## PF3D7_1237500 (Uncharacterized protein), Plasmodium falciparum [Q8I548]

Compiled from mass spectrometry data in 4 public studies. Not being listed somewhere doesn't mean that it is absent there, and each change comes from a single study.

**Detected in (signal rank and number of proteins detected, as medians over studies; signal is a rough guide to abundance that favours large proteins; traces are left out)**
  gametocytes [rank 820 of 4300 (1 study)]
  cultured cells (Plasmodium falciparum with Homo sapiens) [rank 720 of 2500 (1 study)]
  asexual blood stage (Plasmodium falciparum with Homo sapiens) [rank 1900 of 5900 (1 study)]
  cultured cells [rank 1600 of 3800 (2 studies, 1500 to 1700)]